Title: Os01g0805800 (DNA-directed RNA polymerase II 23K chain), Oryza sativa [A0A979HJL6]

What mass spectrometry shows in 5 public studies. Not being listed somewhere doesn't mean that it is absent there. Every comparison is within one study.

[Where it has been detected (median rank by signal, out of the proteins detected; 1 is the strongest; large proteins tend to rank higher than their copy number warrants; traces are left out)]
  leaf; rank 2800 of 7500 (3 studies, 2700 to 2900)
  seedling; rank 2600 of 4200 (1 study)
  seed; rank 3300 of 6000 (1 study)
  shoot (Oryza sativa with Rhizoctonia solani); rank 3000 of 4300 (1 study)